## Stard8, StAR-related lipid transfer protein 8, Mus musculus [Q8K031]

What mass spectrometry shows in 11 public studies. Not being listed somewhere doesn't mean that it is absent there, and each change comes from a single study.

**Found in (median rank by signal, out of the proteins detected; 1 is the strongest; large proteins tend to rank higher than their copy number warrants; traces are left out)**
  cortical GFP-negative cells [#2200 of 4700 (1 study)]
  glomerular endothelial cells [#2800 of 4000 (1 study)]
  kidney glomerulus [#4100 of 8800 (1 study)]
  lung [#4000 of 7900 (5 studies, 3100 to 5100)]
  glomerulus [#4300 of 7400 (2 studies, 3200 to 5400)]
  cerebral cortex [#4200 of 6300 (1 study)]
  glomeruli [#5400 of 9700 (1 study)]

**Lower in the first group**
  bleomycin-induced fibrosis at day 28 vs healthy day 0 [lung tissue of mice]: 1.9-fold (n=4)
  Ndufs4 knockout vs non-targeting control [allograft tumors of mouse melanoma cells grown in C57BL/6 mice]: 1.4-fold (n=4)

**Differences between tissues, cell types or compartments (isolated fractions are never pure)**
  GFP-positive interneurons vs GFP-negative cells, both sham [Mus musculus]: 1.8-fold lower (n=6)